Title: At5g13770, Pentatricopeptide repeat-containing protein At5g13770, chloroplastic in Arabidopsis thaliana [Q66GP4]

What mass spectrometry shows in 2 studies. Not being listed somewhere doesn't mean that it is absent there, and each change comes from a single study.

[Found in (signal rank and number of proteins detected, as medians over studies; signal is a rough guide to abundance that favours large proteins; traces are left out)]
  whole plant; no. 6100 of 10000 (1 study)

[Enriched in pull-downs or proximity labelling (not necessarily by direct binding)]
  TurboID-ROP6 pull-down vs TurboID-YFP alone, both mock-treated, in streptavidin pull-downs from 7-day-old Arabidopsis thaliana seedlings expressing TurboID-Venus-ROP6 vs streptavidin pull-downs from 7-day-old Arabidopsis thaliana seedlings expressing TurboID-YFP: 3.9x (n=3)
  TurboID-ROP6 pull-down vs TurboID-YFP alone, both IAA-treated, in streptavidin pull-downs from 7-day-old Arabidopsis thaliana seedlings expressing TurboID-Venus-ROP6 vs streptavidin pull-downs from 7-day-old Arabidopsis thaliana seedlings expressing TurboID-YFP: 3.7x (n=3)